# RUVBL1 (RuvB-like helicase), Canis lupus

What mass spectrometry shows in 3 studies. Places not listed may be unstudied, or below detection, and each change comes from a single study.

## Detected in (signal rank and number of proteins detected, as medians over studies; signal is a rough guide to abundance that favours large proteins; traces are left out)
  mammary tumor | rank 860 of 2000 (1 study)

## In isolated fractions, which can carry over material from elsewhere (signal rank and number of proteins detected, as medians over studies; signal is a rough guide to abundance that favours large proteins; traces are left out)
  dog uterine stromal cells, extracellular vesicles | rank 370 of 2200 (1 study)

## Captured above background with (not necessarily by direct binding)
  OSBP-TurboID vs wild-type cells without TurboID [streptavidin pull-downs from canine MDCK cells stably expressing OSBP-TurboID-HA vs streptavidin pull-downs from wild-type canine MDCK cells without TurboID]: 19-fold (n=3)